Protein content of cultured mouse early blastocysts (E3.5 + 9 h) (1 to 296 of 1185)

Mouse embryos were collected at the 2-cell stage and cultured in KSOM+AA medium until the early blastocyst stage, about nine hours into embryonic day 3.5. Whole embryos, still inside their zona pellucida, were washed and lysed. These are the untreated controls of an experiment testing a p38-MAPK inhibitor, which the study links to rRNA processing, translation and primitive endoderm formation.

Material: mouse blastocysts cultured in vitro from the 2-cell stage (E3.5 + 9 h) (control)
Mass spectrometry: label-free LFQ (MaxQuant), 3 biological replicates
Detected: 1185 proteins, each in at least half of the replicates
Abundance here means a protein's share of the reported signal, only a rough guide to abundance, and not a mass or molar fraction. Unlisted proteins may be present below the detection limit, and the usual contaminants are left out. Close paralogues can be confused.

gene	accession	description	amount (%)	detected in
Padi6	Q8K3V4	Inactive protein-arginine deiminase type-6	7.6	3/3
Ldhb	P16125	L-lactate dehydrogenase B chain	5.3	3/3
Zp3	P10761	Zona pellucida sperm-binding protein 3	5.1	3/3
Zp2	P20239	Zona pellucida sperm-binding protein 2	3.2	3/3
Actg1	P63260	Actin, cytoplasmic 2	1.9	3/3
Eef1a1	P10126	Elongation factor 1-alpha 1	1.7	3/3
Nlrp14	Q6B966	NACHT, LRR and PYD domains-containing protein 14	1.6	3/3
Nlrp5	Q9R1M5	NACHT, LRR and PYD domains-containing protein 5	1.5	3/3
Hsp90aa1	P07901	Heat shock protein HSP 90-alpha	1.4	3/3
Hspa8	P63017	Heat shock cognate 71 kDa protein	1.3	3/3
Tle6	Q9WVB3	Transducin-like enhancer protein 6	1.3	3/3
H4c1	P62806	Histone H4	1.1	3/3
Zp1	Q62005	Zona pellucida sperm-binding protein 1	1.1	3/3
Prdx1	P35700	Peroxiredoxin-1	1.1	3/3
Hsp90ab1	P11499	Heat shock protein HSP 90-beta	0.94	3/3
Uchl1	Q9R0P9	Ubiquitin carboxyl-terminal hydrolase isozyme L1	0.9	3/3
Khdc3	Q9CWU5	KH domain-containing protein 3	0.87	3/3
Dnmt1	P13864	DNA (cytosine-5)-methyltransferase 1	0.87	3/3
Tubb4b/Tubb4a	P68372	Tubulin beta-4B chain	0.8	3/3
Tuba1c	P68373	Tubulin alpha-1C chain	0.77	3/3
Nlrp4f	Q66X05	NACHT, LRR and PYD domains-containing protein 4F	0.73	3/3
Hist1h2bp/H2bc12/H2bc4/…	Q8CGP2	Histone H2B type 1-P	0.65	3/3
H3c2	P84228	Histone H3.2	0.65	3/3
Eef2	P58252	Elongation factor 2	0.64	3/3
Pkm	P52480	Pyruvate kinase PKM	0.6	3/3
Skp1	Q9WTX5	S-phase kinase-associated protein 1	0.6	3/3
Hist1h2ap/Hist1h2ao/Hist1h2an/…	C0HKE9	Histone H2A type 1-P	0.56	3/3
Pla2g4c	Q64GA5	Cytosolic phospholipase A2 gamma	0.56	3/3
Hspd1	P63038	60 kDa heat shock protein, mitochondrial	0.53	3/3
Rps27a/Uba52/Ubb/…	P62983	Ubiquitin-ribosomal protein eS31 fusion protein	0.51	3/3
Npm2	Q80W85	Nucleoplasmin-2	0.51	3/3
Uhrf1	Q8VDF2	E3 ubiquitin-protein ligase UHRF1	0.47	3/3
Atp5f1a	Q03265	ATP synthase F(1) complex subunit alpha, mitochondrial	0.47	3/3
Ooep	Q9CWE6	Oocyte-expressed protein homolog	0.44	3/3
Pecr	Q99MZ7	Peroxisomal trans-2-enoyl-CoA reductase	0.43	3/3
Cse1l	Q9ERK4	Exportin-2	0.43	3/3
Mdh2	P08249	Malate dehydrogenase, mitochondrial	0.42	3/3
Atp5f1b	P56480	ATP synthase F(1) complex catalytic subunit beta, mitochondrial	0.42	3/3
G6pdx	Q00612	Glucose-6-phosphate 1-dehydrogenase X	0.42	3/3
Fbxw24	E9PXM9	F-box and WD-40 domain protein 24	0.42	3/3
Hsp90b1	P08113	Endoplasmin	0.4	3/3
Fbxw19	Q8C2W8	F-box and WD-40 domain protein 19	0.39	3/3
Nlrp2	Q4PLS0	NACHT	0.38	3/3
Hspe1	Q64433	10 kDa heat shock protein, mitochondrial	0.37	3/3
Cltc	Q68FD5	Clathrin heavy chain 1	0.36	3/3
Ppia	P17742	Peptidyl-prolyl cis-trans isomerase A	0.35	3/3
Aldh9a1	Q9JLJ2	4-trimethylaminobutyraldehyde dehydrogenase	0.35	3/3
Impdh2	P24547	Inosine-5'-monophosphate dehydrogenase 2	0.33	3/3
Ywhaz	P63101	14-3-3 protein zeta/delta	0.32	3/3
Npm1	Q61937	Nucleophosmin	0.32	3/3
Eif4a1	P60843	Eukaryotic initiation factor 4A-I	0.31	3/3
Hspa5	P20029	Endoplasmic reticulum chaperone BiP	0.31	3/3
Sod1	P08228	Superoxide dismutase [Cu-Zn]	0.3	3/3
Rdx	P26043	Radixin	0.29	3/3
Tubb2a	Q7TMM9	Tubulin beta-2A chain	0.28	3/3
Oas1e	A0A0J9YV76	2'-5' oligoadenylate synthetase 1E	0.28	3/3
Bpgm	P15327	Bisphosphoglycerate mutase	0.27	3/3
Rps4x	P62702	Small ribosomal subunit protein eS4	0.26	3/3
Rps3	P62908	Small ribosomal subunit protein uS3	0.26	3/3
Akr1b1	P45376	Aldo-keto reductase family 1 member B1	0.26	3/3
Cand1	Q6ZQ38	Cullin-associated NEDD8-dissociated protein 1	0.26	3/3
Rpsa	P14206	Small ribosomal subunit protein uS2	0.25	3/3
Ncl	P09405	Nucleolin	0.25	3/3
Ddb1	Q3U1J4	DNA damage-binding protein 1	0.25	3/3
Eef1g	Q9D8N0	Elongation factor 1-gamma	0.24	3/3
Prdx2	Q61171	Peroxiredoxin-2	0.24	3/3
Pebp1	P70296	Phosphatidylethanolamine-binding protein 1	0.24	3/3
Ckb	Q04447	Creatine kinase B-type	0.24	3/3
Zbed3	Q9D0L1	Zinc finger BED domain-containing protein 3	0.23	3/3
Vcp	Q01853	Transitional endoplasmic reticulum ATPase	0.22	3/3
Slc25a4	P48962	ADP/ATP translocase 1	0.22	3/3
Uba1	Q02053	Ubiquitin-like modifier-activating enzyme 1	0.21	3/3
Spin1	Q61142	Spindlin-1	0.21	3/3
Hspa9	P38647	Stress-70 protein, mitochondrial	0.21	3/3
Cryl1	Q99KP3	Lambda-crystallin homolog	0.2	3/3
Nlrp9b	Q66X22	NACHT, LRR and PYD domains-containing protein 9B	0.2	3/3
Stip1	Q60864	Stress-induced-phosphoprotein 1	0.2	3/3
Rplp0	P14869	Large ribosomal subunit protein uL10	0.2	3/3
Cul1	Q9WTX6	Cullin-1	0.19	3/3
Sfn	O70456	14-3-3 protein sigma	0.19	3/3
Rpl7	P14148	Large ribosomal subunit protein uL30	0.19	3/3
Rps3a	P97351	Small ribosomal subunit protein eS1	0.19	3/3
Gyg1	Q9R062	Glycogenin-1	0.19	3/3
Anxa7	Q07076	Annexin A7	0.19	3/3
Alpg	P24823	Alkaline phosphatase, germ cell type	0.19	3/3
Gpd1l	Q3ULJ0	Glycerol-3-phosphate dehydrogenase 1-like protein	0.18	3/3
Isyna1	Q9JHU9	Inositol-3-phosphate synthase 1	0.18	3/3
Mvp	Q9EQK5	Major vault protein	0.18	3/3
Aldh7a1	Q9DBF1	Alpha-aminoadipic semialdehyde dehydrogenase	0.18	3/3
Gdi2	Q61598	Rab GDP dissociation inhibitor beta	0.18	3/3
Aldoa	P05064	Fructose-bisphosphate aldolase A	0.17	3/3
Flnb	Q80X90	Filamin-B	0.17	3/3
Cct8	P42932	T-complex protein 1 subunit theta	0.17	3/3
Nme2	Q01768	Nucleoside diphosphate kinase B	0.17	3/3
Rps9	Q6ZWN5	Small ribosomal subunit protein uS4	0.17	3/3
Tkt	P40142	Transketolase	0.17	3/3
Set	Q9EQU5	Protein SET	0.17	3/3
Ywhae	P62259	14-3-3 protein epsilon	0.17	3/3
Psmd11	Q8BG32	26S proteasome non-ATPase regulatory subunit 11	0.16	3/3
Pdia3	P27773	Protein disulfide-isomerase A3	0.16	3/3
Pa2g4	P50580	Proliferation-associated protein 2G4	0.16	3/3
H1-3	P43277	Histone H1.3	0.16	3/3
Cs	Q9CZU6	Citrate synthase, mitochondrial	0.16	3/3
Hprt1	P00493	Hypoxanthine-guanine phosphoribosyltransferase	0.15	3/3
Pcbp1	P60335	Poly(rC)-binding protein 1	0.15	3/3
Rps11	P62281	Small ribosomal subunit protein uS17	0.15	3/3
Dld	O08749	Dihydrolipoyl dehydrogenase, mitochondrial	0.15	3/3
Rpl6	P47911	Large ribosomal subunit protein eL6	0.15	3/3
Bhmt	O35490	Betaine--homocysteine S-methyltransferase 1	0.15	3/3
Gstm5	P48774	Glutathione S-transferase Mu 5	0.15	3/3
Actn4	P57780	Alpha-actinin-4	0.15	3/3
Cct4	P80315	T-complex protein 1 subunit delta	0.15	3/3
Cct6a	P80317	T-complex protein 1 subunit zeta	0.15	3/3
Cfl1	P18760	Cofilin-1	0.15	3/3
Eno1	P17182	Alpha-enolase	0.15	3/3
Gapdh	P16858	Glyceraldehyde-3-phosphate dehydrogenase	0.15	3/3
Cct2	P80314	T-complex protein 1 subunit beta	0.15	3/3
Hnrnpu	Q8VEK3	Heterogeneous nuclear ribonucleoprotein U	0.15	3/3
Hnrnpk	P61979	Heterogeneous nuclear ribonucleoprotein K	0.14	3/3
Slc25a3	Q8VEM8	Solute carrier family 25 member 3	0.14	3/3
Rpl8	P62918	Large ribosomal subunit protein uL2	0.14	3/3
Eif5a/Eif5a2	P63242	Eukaryotic translation initiation factor 5A-1	0.14	3/3
Nudt5	Q9JKX6	ADP-sugar pyrophosphatase	0.14	3/3
Ran	P62827	GTP-binding nuclear protein Ran	0.14	3/3
Rpl7a	P12970	Large ribosomal subunit protein eL8	0.14	3/3
Gdpd1	Q9CRY7	Lysophospholipase D GDPD1	0.14	3/3
Ak4	Q9WUR9	Adenylate kinase 4, mitochondrial	0.14	3/3
Tcp1	P11983	T-complex protein 1 subunit alpha	0.14	3/3
Akr1a1	Q9JII6	Aldo-keto reductase family 1 member A1	0.13	3/3
Rpl3	P27659	Large ribosomal subunit protein uL3	0.13	3/3
Rpl13	P47963	Large ribosomal subunit protein eL13	0.13	3/3
Myh9	Q8VDD5	Myosin-9	0.13	3/3
Ywhaq	P68254	14-3-3 protein theta	0.13	3/3
Ywhag	P61982	14-3-3 protein gamma	0.13	3/3
Rpl12	P35979	Large ribosomal subunit protein uL11	0.13	3/3
Rpl13a	P19253	Large ribosomal subunit protein uL13	0.13	3/3
Rps16	P14131	Small ribosomal subunit protein uS9	0.13	3/3
Rps18	P62270	Small ribosomal subunit protein uS13	0.12	3/3
Hnrnpa1	P49312	Heterogeneous nuclear ribonucleoprotein A1	0.12	3/3
Rps7	P62082	Small ribosomal subunit protein eS7	0.12	3/3
Krt8	P11679	Keratin, type II cytoskeletal 8	0.12	3/3
Rpl27	P61358	Large ribosomal subunit protein eL27	0.12	3/3
Prdx5	P99029	Peroxiredoxin-5, mitochondrial	0.12	3/3
Rpl18	P35980	Large ribosomal subunit protein eL18	0.12	3/3
Slc25a5	P51881	ADP/ATP translocase 2	0.12	3/3
Cct3	P80318	T-complex protein 1 subunit gamma	0.12	3/3
Fbxw18	Q3TSA9	Expressed sequence C85627	0.12	3/3
Aass	Q99K67	Alpha-aminoadipic semialdehyde synthase, mitochondrial	0.11	3/3
Rpl23a	P62751	Large ribosomal subunit protein uL23	0.11	3/3
Cct7	P80313	T-complex protein 1 subunit eta	0.11	3/3
Pabpc1	P29341	Polyadenylate-binding protein 1	0.11	3/3
Rps2	P25444	Small ribosomal subunit protein uS5	0.11	3/3
Rpl5	P47962	Large ribosomal subunit protein uL18	0.11	3/3
Rps20	P60867	Small ribosomal subunit protein uS10	0.11	3/3
Fbxw21	Q8BI38	F-box and WD-40 domain protein 21	0.11	3/3
Rack1	P68040	Small ribosomal subunit protein RACK1	0.11	3/3
Hsph1	Q61699	Heat shock protein 105 kDa	0.11	3/3
Rps13	P62301	Small ribosomal subunit protein uS15	0.11	3/3
Ddx5	Q61656	Probable ATP-dependent RNA helicase DDX5	0.11	3/3
Rpl10a	P53026	Large ribosomal subunit protein uL1	0.11	3/3
Eef1d	P57776	Elongation factor 1-delta	0.11	3/3
Fbxw16	Q497Z0	F-box and WD-40 domain protein 16	0.11	3/3
Acat1	Q8QZT1	Acetyl-CoA acetyltransferase, mitochondrial	0.1	3/3
Gm813	Q3UWK9	Ferritin	0.1	3/3
Cct5	P80316	T-complex protein 1 subunit epsilon	0.1	3/3
Kpnb1	P70168	Importin subunit beta-1	0.1	3/3
E330017A01Rik	Q8BU47	Ferritin	0.1	3/3
Rplp2	P99027	Large ribosomal subunit protein P2	0.1	3/3
Aldh2	P47738	Aldehyde dehydrogenase, mitochondrial	0.1	3/3
Paox	Q8C0L6	Peroxisomal N(1)-acetyl-spermine/spermidine oxidase	0.1	3/3
Plaa	P27612	Phospholipase A-2-activating protein	0.1	3/3
Ddx3x/D1Pas1	Q62167	ATP-dependent RNA helicase DDX3X	0.1	3/3
Dnaja1	P63037	DnaJ homolog subfamily A member 1	0.1	3/3
Hspa4	Q61316	Heat shock 70 kDa protein 4	0.1	3/3
Hnrnpa2b1	O88569	Heterogeneous nuclear ribonucleoproteins A2/B1	0.1	3/3
Prdx4	O08807	Peroxiredoxin-4	0.1	3/3
Rps8	P62242	Small ribosomal subunit protein eS8	0.1	3/3
Pfn1	P62962	Profilin-1	0.1	3/3
Phb2	O35129	Prohibitin-2	0.098	3/3
Sord	Q64442	Sorbitol dehydrogenase	0.096	3/3
Tpt1	P63028	Translationally-controlled tumor protein	0.095	3/3
Rpl4	Q9D8E6	Large ribosomal subunit protein uL4	0.094	3/3
Tpm3-rs7	D3Z2H9	Tropomyosin 3, related sequence 7	0.094	3/3
Ogdh	Q60597	2-oxoglutarate dehydrogenase complex component E1	0.094	3/3
Serbp1	Q9CY58	SERPINE1 mRNA-binding protein 1	0.093	3/3
Phb1	P67778	Prohibitin 1	0.093	3/3
Trim28	Q62318	Transcription intermediary factor 1-beta	0.092	3/3
Eif2s2	Q99L45	Eukaryotic translation initiation factor 2 subunit 2	0.092	3/3
Psap	Q61207	Prosaposin	0.091	3/3
Rpl10/Rpl10l	Q6ZWV3	Large ribosomal subunit protein uL16	0.09	3/3
Rps19	Q9CZX8	Small ribosomal subunit protein eS19	0.089	3/3
P4hb	P09103	Protein disulfide-isomerase	0.089	3/3
Tufm	Q8BFR5	Elongation factor Tu, mitochondrial	0.087	3/3
Immt	Q8CAQ8	MICOS complex subunit Mic60	0.087	3/3
Gm6793	B2RXM2	Heterogeneous nuclear ribonucleoprotein A3	0.087	3/3
Krt18	P05784	Keratin, type I cytoskeletal 18	0.087	3/3
St13	Q99L47	Hsc70-interacting protein	0.086	3/3
Ahcy	P50247	Adenosylhomocysteinase	0.085	3/3
Rps15a	P62245	Small ribosomal subunit protein uS8	0.085	3/3
Lcp1	Q61233	Plastin-2	0.084	3/3
Hnrnpc	Q9Z204	Heterogeneous nuclear ribonucleoproteins C1/C2	0.083	3/3
Rps12	P63323	Small ribosomal subunit protein eS12	0.083	3/3
Ube2d3	P61079	Ubiquitin-conjugating enzyme E2 D3	0.083	3/3
Ipo5	Q8BKC5	Importin-5	0.083	3/3
Rpl23	P62830	Large ribosomal subunit protein uL14	0.082	3/3
Sugt1	Q9CX34	Protein SGT1 homolog	0.082	3/3
Marchf5	Q3KNM2	E3 ubiquitin-protein ligase MARCHF5	0.08	3/3
Rpl18a	P62717	Large ribosomal subunit protein eL20	0.08	3/3
Rpl9	P51410	Large ribosomal subunit protein uL6	0.079	3/3
Rpl22	P67984	Large ribosomal subunit protein eL22	0.079	3/3
Kpna2	P52293	Importin subunit alpha-1	0.079	3/3
Gsta4	P24472	Glutathione S-transferase A4	0.079	3/3
Fabp5	Q05816	Fatty acid-binding protein 5	0.077	3/3
Rpl26	P61255	Large ribosomal subunit protein uL24	0.077	3/3
Rps14	P62264	Small ribosomal subunit protein uS11	0.076	3/3
Rps25	P62852	Small ribosomal subunit protein eS25	0.076	3/3
Dlat	Q8BMF4	Dihydrolipoyllysine-residue acetyltransferase component of pyruvate dehydrogenase complex, mitochondrial	0.075	3/3
Nasp	Q99MD9	Nuclear autoantigenic sperm protein	0.075	3/3
Thop1	Q8C1A5	Thimet oligopeptidase	0.074	3/3
Calm3/Calm2/Calm1	P0DP28	Calmodulin-3	0.074	3/3
Ggct	Q9D7X8	Gamma-glutamylcyclotransferase	0.074	3/3
Hnrnpab	Q99020	Heterogeneous nuclear ribonucleoprotein A/B	0.073	3/3
Trmt112	Q9DCG9	Multifunctional methyltransferase subunit TRM112-like protein	0.072	2/3
Rab1a	P62821	Ras-related protein Rab-1A	0.071	3/3
Rpl31	P62900	Large ribosomal subunit protein eL31	0.07	3/3
Rufy1	Q8BIJ7	RUN and FYVE domain-containing protein 1	0.07	3/3
Rab14	Q91V41	Ras-related protein Rab-14	0.069	3/3
Mybbp1a	Q7TPV4	Myb-binding protein 1A	0.069	3/3
Dppa5a	Q9CQS7	Developmental pluripotency-associated protein 5A	0.068	3/3
Pgm1	Q9D0F9	Phosphoglucomutase-1	0.068	2/3
Pdhb	Q9D051	Pyruvate dehydrogenase E1 component subunit beta, mitochondrial	0.067	3/3
Dlst	Q9D2G2	Dihydrolipoyllysine-residue succinyltransferase component of 2-oxoglutarate dehydrogenase complex, mitochondrial	0.067	3/3
Ecpas	Q6PDI5	Proteasome adapter and scaffold protein ECM29	0.067	3/3
Eif2s3x/Eif2s3y	Q9Z0N1	Eukaryotic translation initiation factor 2 subunit 3, X-linked	0.065	3/3
Hnrnpf	Q9Z2X1	Heterogeneous nuclear ribonucleoprotein F	0.065	3/3
Pdcd6ip	Q9WU78	Programmed cell death 6-interacting protein	0.065	3/3
Arhgdia	Q99PT1	Rho GDP-dissociation inhibitor 1	0.064	3/3
Rps6	P62754	Small ribosomal subunit protein eS6	0.064	3/3
Calr	P14211	Calreticulin	0.063	3/3
DSP	P15924	Desmoplakin	0.061	3/3
Phgdh	Q61753	D-3-phosphoglycerate dehydrogenase	0.061	3/3
Nsf	P46460	Vesicle-fusing ATPase	0.06	3/3
Ddx21	Q9JIK5	Nucleolar RNA helicase 2	0.06	3/3
Anxa6	P14824	Annexin A6	0.06	3/3
Wdr1	O88342	WD repeat-containing protein 1	0.06	3/3
Ldhc	P00342	L-lactate dehydrogenase C chain	0.06	3/3
Rpl28	P41105	Large ribosomal subunit protein eL28	0.059	3/3
Idh3a	Q9D6R2	Isocitrate dehydrogenase [NAD] subunit alpha, mitochondrial	0.059	3/3
Clu	Q06890	Clusterin	0.059	3/3
Rps21	Q9CQR2	Small ribosomal subunit protein eS21	0.059	3/3
Hmgb1	P63158	High mobility group protein B1	0.059	3/3
Nudc	O35685	Nuclear migration protein nudC	0.058	3/3
Rps10	P63325	Small ribosomal subunit protein eS10	0.058	3/3
Adss2	P46664	Adenylosuccinate synthetase isozyme 2	0.058	3/3
Hadha	Q8BMS1	Trifunctional enzyme subunit alpha, mitochondrial	0.058	3/3
Tuba4a	P68368	Tubulin alpha-4A chain	0.057	3/3
Mtmr14	Q8VEL2	Phosphatidylinositol-3,5-bisphosphate 3-phosphatase MTMR14	0.057	3/3
Rps17	P63276	Small ribosomal subunit protein eS17	0.057	3/3
Ybx1	P62960	Y-box-binding protein 1	0.056	3/3
Vdac1	Q60932	Non-selective voltage-gated ion channel VDAC1	0.056	3/3
Nipsnap2	O55126	Protein NipSnap homolog 2	0.056	3/3
Pgd	Q9DCD0	6-phosphogluconate dehydrogenase, decarboxylating	0.056	3/3
Rpl17	Q9CPR4	Large ribosomal subunit protein uL22	0.056	3/3
Anp32a	O35381	Acidic leucine-rich nuclear phosphoprotein 32 family member A	0.055	3/3
Rars1	Q9D0I9	Arginine--tRNA ligase, cytoplasmic	0.055	3/3
Lonp1	Q8CGK3	Lon protease homolog, mitochondrial	0.055	3/3
Slc25a31	Q3V132	ADP/ATP translocase 4	0.055	3/3
Rps5	P97461	Small ribosomal subunit protein uS7	0.055	3/3
Rpl14	Q9CR57	Large ribosomal subunit protein eL14	0.055	3/3
Pgs1	Q8BHF7	CDP-diacylglycerol--glycerol-3-phosphate 3-phosphatidyltransferase, mitochondrial	0.054	3/3
Fkbp4	P30416	Peptidyl-prolyl cis-trans isomerase FKBP4	0.054	3/3
Rplp1	P47955	Large ribosomal subunit protein P1	0.054	3/3
Cox4i1	P19783	Cytochrome c oxidase subunit 4 isoform 1, mitochondrial	0.053	3/3
Sub1	P11031	Activated RNA polymerase II transcriptional coactivator p15	0.053	3/3
Rpl11	Q9CXW4	Large ribosomal subunit protein uL5	0.053	3/3
Sfpq	Q8VIJ6	Splicing factor, proline- and glutamine-rich	0.053	3/3
Spata22	Q5SV06	Spermatogenesis-associated protein 22	0.053	3/3
Psat1	Q99K85	Phosphoserine aminotransferase	0.051	3/3
Rps23	P62267	Small ribosomal subunit protein uS12	0.051	3/3
Nap1l4	Q78ZA7	Nucleosome assembly protein 1-like 4	0.051	3/3
Park7	Q99LX0	Parkinson disease protein 7 homolog	0.051	3/3
Naca	P70670	Nascent polypeptide-associated complex subunit alpha, muscle-specific form	0.051	3/3
Ak2	Q9WTP6	Adenylate kinase 2, mitochondrial	0.05	3/3
Akr1b8	P45377	Aldose reductase-related protein 2	0.05	3/3
Myl6	Q60605	Myosin light polypeptide 6	0.05	3/3
Lrrc59	Q922Q8	Leucine-rich repeat-containing protein 59	0.05	3/3
Hnrnpd	Q60668	Heterogeneous nuclear ribonucleoprotein D0	0.049	3/3
Rpl19	P84099	Large ribosomal subunit protein eL19	0.049	3/3
Tubb6	Q922F4	Tubulin beta-6 chain	0.049	3/3
Gstp1	P19157	Glutathione S-transferase P 1	0.049	3/3
Ddx39a	Q8VDW0	ATP-dependent RNA helicase DDX39A	0.049	3/3
Lrpap1	P55302	Alpha-2-macroglobulin receptor-associated protein	0.049	3/3
Mdh1	P14152	Malate dehydrogenase, cytoplasmic	0.049	3/3
Eif4g1	Q6NZJ6	Eukaryotic translation initiation factor 4 gamma 1	0.048	3/3
Vdac3	Q60931	Non-selective voltage-gated ion channel VDAC3	0.047	3/3
H1-1	P43275	Histone H1.1	0.047	3/3

Many of the most abundant proteins are maternally inherited from the oocyte: members of the subcortical maternal complex (PADI6, NLRP5, TLE6, OOEP, KHDC3), other oocyte-specific NLRP proteins, and nucleoplasmin-2. The zona pellucida glycoproteins ZP1, ZP2 and ZP3 rank high because embryos were lysed with their zona intact. LDHB, the major lactate dehydrogenase isoform of oocytes and early embryos, is also near the top.